# At5g47890 NADH dehydrogenase [ubiquinone] 1 alpha subcomplex subunit 2 in Arabidopsis thaliana

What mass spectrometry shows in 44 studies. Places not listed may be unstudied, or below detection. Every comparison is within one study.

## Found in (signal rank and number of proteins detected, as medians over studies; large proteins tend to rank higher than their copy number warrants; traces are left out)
cultured cells  #800 of 3500 (3 studies, 600 to 1100)
root  #1400 of 6600 (5 studies, 1000 to 4400)
dry seed  #930 of 2800 (1 study)
embryo  #790 of 1900 (1 study)
leaf  #1100 of 2800 (6 studies, 710 to 1500)
mature pollen  #1500 of 3700 (1 study)
seedling  #1600 of 4200 (14 studies, middle half 1100 to 2300)
whole plant  #1800 of 4800 (4 studies, 1600 to 2300)
cell suspension culture  #1800 of 4800 (1 study)
seed  #2300 of 7800 (1 study)
shoot  #1800 of 3700 (3 studies, 1600 to 4300)
leaf epidermis (Arabidopsis thaliana with Fusarium graminearum)  #2500 of 3600 (1 study)

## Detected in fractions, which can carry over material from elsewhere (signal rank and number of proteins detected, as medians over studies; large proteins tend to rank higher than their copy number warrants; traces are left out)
root, plasma membrane  #210 of 4800 (1 study)
pollen, mitochondria  #160 of 880 (1 study)
leaf, thylakoid membranes  #340 of 2000 (1 study)
cell suspension culture, soluble fraction  #790 of 6000 (1 study)
chloroplasts  #750 of 3700 (1 study)

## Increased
6-day-old Arabidopsis thaliana Col-0 seedlings; lincomycin vs untreated, in Col-0: 1.6-fold (n=3)

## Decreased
leaves of mature rosette of Arabidopsis thaliana; ciaf1-1 mutant vs wild type Col-0: 1.8-fold (n=2)
Arabidopsis thaliana plants; carbon starvation vs control with carbon, in atg8 nine-gene mutant: 1.6-fold (n=4)